SM 42:1;O3

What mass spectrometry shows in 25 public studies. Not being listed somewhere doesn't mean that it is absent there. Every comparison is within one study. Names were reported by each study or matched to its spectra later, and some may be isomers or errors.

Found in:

- blood serum (Homo sapiens) | 3 studies
- left ventricle (Homo sapiens) | 2 studies
- liver (Mus musculus) | 2 studies
- skeletal muscle (Mus musculus) | 2 studies
- basal ganglia (Mus musculus) | 2 studies
- cerebellum (Mus musculus) | 2 studies
- cerebral cortex (Mus musculus) | 2 studies
- hippocampus (Mus musculus) | 2 studies
- hypothalamus (Mus musculus) | 2 studies
- medulla (Mus musculus) | 2 studies
- midbrain (Mus musculus) | 2 studies
- olfactory bulb (Mus musculus) | 2 studies
- pons (Mus musculus) | 2 studies
- thalamus (Mus musculus) | 2 studies
- blood serum (Bos taurus) | 1 study
- skeletal muscle (Danio rerio) | 1 study
- tongue (Homo sapiens) | 1 study
- induced pluripotent stem cells (Homo sapiens) | 1 study
- pluripotent stem cells (Homo sapiens) | 1 study
- definitive endoderm (Homo sapiens) | 1 study
- anterior foregut endoderm (Homo sapiens) | 1 study
- lung progenitor cells (Homo sapiens) | 1 study
- superior frontal grey matter (Homo sapiens) | 1 study
- superior frontal white matter (Homo sapiens) | 1 study
- superior parietal grey matter (Homo sapiens) | 1 study
- superior parietal white matter (Homo sapiens) | 1 study
- aortic valve (Homo sapiens) | 1 study
- MIA PaCa-2 cells (Homo sapiens) | 1 study
- blood (Homo sapiens) | 1 study
- adrenal gland (Mus musculus) | 1 study
- brown adipose tissue (Mus musculus) | 1 study
- kidney (Mus musculus) | 1 study
- small intestine (Mus musculus) | 1 study
- white adipose tissue (Mus musculus) | 1 study
- blood serum (Mus musculus) | 1 study
- blood plasma (Mus musculus) | 1 study
- CD8+ T cells (Mus musculus) | 1 study
- bone marrow-derived macrophages (Mus musculus) | 1 study
- cultured cells (Mycoplasma mycoides) | 1 study
- blood serum (Oncorhynchus mykiss) | 1 study
- blood serum (Rattus norvegicus) | 1 study

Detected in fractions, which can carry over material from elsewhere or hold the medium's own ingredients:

- skeletal muscle, mitochondria (Mus musculus) | 1 study

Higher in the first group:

- tricuspid aortic valve tissue from female patients with fibro-calcific aortic valve disease | fibrotic vs mildly diseased section | 3.3-fold (n=6)
- tricuspid aortic valve tissue from female patients with fibro-calcific aortic valve disease | calcific vs mildly diseased section | 3.2-fold (n=6)
- tricuspid aortic valve tissue from male patients with fibro-calcific aortic valve disease | calcific vs mildly diseased section | 1.6-fold (n=8)
- activated OT-I CD8+ T cells from mice expanded in culture | phosphoethanolamine (1 day) vs control medium | 3-fold (n=5)
- activated OT-I CD8+ T cells from mice expanded in culture | phosphoethanolamine (3 days) vs control medium | 4-fold (n=5)
- activated OT-I CD8+ T cells from mice expanded in culture | phosphoethanolamine (5 days) vs control medium | 4.8-fold (n=5)